PE 15:0_18:3

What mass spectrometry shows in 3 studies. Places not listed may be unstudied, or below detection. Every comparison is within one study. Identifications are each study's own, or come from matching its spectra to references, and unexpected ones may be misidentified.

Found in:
* fruit (Fragaria x ananassa) [1 study]
* MCF-7 cells (Homo sapiens) [1 study]
* feces (Mus musculus) [1 study]
* leaf (Ocimum basilicum) [1 study]
* fruit (Solanum lycopersicum) [1 study]